## NDUFS5 (NADH dehydrogenase [ubiquinone] iron-sulfur protein 5) in Macaca fascicularis [Q4R3M6]

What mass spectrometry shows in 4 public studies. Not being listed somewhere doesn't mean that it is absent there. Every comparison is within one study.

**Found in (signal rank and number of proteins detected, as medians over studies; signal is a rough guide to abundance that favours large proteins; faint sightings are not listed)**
* sperm  rank 360 of 1500 (1 study)
* cerebral cortex  rank 1300 of 5300 (1 study)
* liver  rank 1400 of 4300 (1 study)
* spinal cord  rank 2400 of 5200 (1 study)

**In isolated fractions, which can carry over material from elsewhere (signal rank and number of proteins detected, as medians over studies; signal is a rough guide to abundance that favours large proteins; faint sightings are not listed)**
* cerebral cortex, synaptosomes  rank 340 of 7900 (1 study)